Title: Uncharacterized protein YjeI (yjeI), Escherichia coli

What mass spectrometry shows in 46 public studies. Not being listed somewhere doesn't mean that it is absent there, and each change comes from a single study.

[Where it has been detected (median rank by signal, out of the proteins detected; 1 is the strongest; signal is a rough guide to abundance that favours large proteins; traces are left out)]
- cultured cells — #810 of 1900 (33 studies, middle half 440 to 1000)
- biofilm — #1100 of 2200 (2 studies, 480 to 1800)
- cultured cells (Escherichia coli with Escherichia phage hildybeyeler) — #1600 of 2400 (1 study)

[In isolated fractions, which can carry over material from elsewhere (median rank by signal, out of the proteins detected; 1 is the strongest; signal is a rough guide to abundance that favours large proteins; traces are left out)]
- cultured cells, biomineralized gold nanoparticles — #9 of 230 (1 study)
- cultured cells, outer membrane — #17 of 400 (1 study)
- cultured cells, outer membrane vesicles — #21 of 210 (1 study)
- cultured cells, extracellular vesicles — #42 of 580 (1 study)
- cultured cells, membranes — #92 of 1300 (1 study)
- cultured cells, insoluble fraction — #150 of 2000 (2 studies, 83 to 210)

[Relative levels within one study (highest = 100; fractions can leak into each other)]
- fractions of cultured cells: Tris/Triton X-100-soluble fraction 100

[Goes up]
- L31 deletion vs wild type — Escherichia coli K-12 MG1655 cells — 1.6x (n=3)
- rpoB H526Y mutant vs wild type — Escherichia coli MG1655 cultures grown to mid-log phase — 2.2x (n=3)
- evolved K4Me1 vs K4e parental strain, during mevalonate production — engineered formatotrophic Escherichia coli K4 strains carrying the mevalonate pathway plasmid — 1.5x (n=4)
- evolved K4Me2 vs K4e parental strain, during mevalonate production — engineered formatotrophic Escherichia coli K4 strains carrying the mevalonate pathway plasmid — 1.6x (n=4)
- evolved K4Me2 vs K4e parental strain — engineered formatotrophic Escherichia coli K4 strains — 3.4x (n=3)

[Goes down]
- combined ettA, uup, yheS and ybiT deletion vs wild type — Escherichia coli BW25113 total proteome — 2.4x (n=2)
- corramycin (0.125x MIC) vs DMSO — Escherichia coli ATCC 25922 cells grown in LB to early stationary phase — 1.7x (n=4)

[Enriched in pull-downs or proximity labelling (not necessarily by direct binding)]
- PpiD-SPA pull-down vs control pull-down — anti-FLAG pull-downs of peptidisc-reconstituted membrane proteome from Escherichia coli K-12 cells — 2x (n=6)

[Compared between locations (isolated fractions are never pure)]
- Tris/Triton X-100-soluble fraction vs Tris-soluble fraction — Escherichia coli K-12 MG1655 cells grown in LB to early stationary phase — quantified only in Triton-soluble (n=3)